ACSL4, Acyl-CoA synthetase long chain family member 4 in Sus scrofa [A0A287BK93]

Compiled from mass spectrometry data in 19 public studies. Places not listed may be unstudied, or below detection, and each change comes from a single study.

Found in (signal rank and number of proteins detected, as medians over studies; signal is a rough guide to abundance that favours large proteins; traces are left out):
• pancreatic ductal organoids	#340 of 8300 (1 study)
• liver	#840 of 5600 (1 study)
• granulosa cells	#760 of 3700 (2 studies, 590 to 940)
• anterior pituitary cells	#1200 of 6400 (1 study)
• stomach fundus	#740 of 2400 (1 study)
• airway leukocytes	#1300 of 2400 (1 study)
• left atrium	#2100 of 5200 (1 study)
• right atrium	#2200 of 5200 (1 study)
• lung	#2600 of 6100 (1 study)
• left ventricle	#2500 of 5000 (1 study)
• right ventricle	#2500 of 5000 (1 study)
• lung lower lobe	#2200 of 3200 (1 study)
• lung	#3000 of 4600 (1 study)
• pituitary gland	#3700 of 6400 (1 study)
• pancreas	#4200 of 6900 (1 study)

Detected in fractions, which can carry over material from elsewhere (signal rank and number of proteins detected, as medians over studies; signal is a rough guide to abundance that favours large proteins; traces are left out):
• seminal plasma, extracellular vesicles	#92 of 1500 (4 studies, 34 to 160)

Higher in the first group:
• backfat of Ningxiang barrow pigs | 360 days vs 60 days of age | 1.5× (n=3)
• longissimus dorsi muscle of large-body Lijiang pigs | 6 months vs 0 months old, large-body Lijiang pigs | 1.6× (n=3)
• longissimus dorsi muscle of small-body Lijiang pigs | 6 months vs 0 months old, small-body Lijiang pigs | 2.5× (n=3)

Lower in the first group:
• liver of 3-day-old wild-type piglets | born to hyperglycemic mothers vs born to normoglycemic mothers | 2.4× (n=9)